BOS complex subunit TMEM147 (At1g47640) in Arabidopsis thaliana [AT1G47640]

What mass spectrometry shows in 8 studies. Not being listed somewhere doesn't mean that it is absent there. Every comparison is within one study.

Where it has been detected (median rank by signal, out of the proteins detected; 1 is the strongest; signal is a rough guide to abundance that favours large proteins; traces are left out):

• root	rank 470 of 7100 (4 studies, 240 to 2100)
• shoot	rank 1200 of 6100 (2 studies, 930 to 1600)
• seed	rank 2400 of 7800 (1 study)
• whole plant	rank 5200 of 8400 (2 studies, 3300 to 7100)

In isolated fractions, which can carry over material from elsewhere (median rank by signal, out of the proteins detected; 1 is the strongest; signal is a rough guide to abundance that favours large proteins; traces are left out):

• seed, polysomes	rank 840 of 6400 (1 study)
• seed, monosomes	rank 1500 of 6300 (1 study)

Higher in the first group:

• seeds of Arabidopsis thaliana accession Cvi-0 vs seeds of Arabidopsis thaliana accession Col-0; Cvi-0 vs Col-0, imbibed seeds, monosomal fraction: 2× (n=3)
• Arabidopsis thaliana plants; carbon starvation vs control with carbon, in atg5 knockout: quantified only in atg5 carbon starvation (n=4)

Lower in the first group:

• Arabidopsis thaliana Col-0 plants; nitrogen starvation vs control with nitrogen: 1.9× (n=4)
• Arabidopsis thaliana plants; nitrogen starvation vs control with nitrogen, in atg5 knockout: 2.1× (n=4)
• Arabidopsis thaliana plants; nitrogen starvation vs control with nitrogen, in atg8 nine-gene mutant: 2.3× (n=4)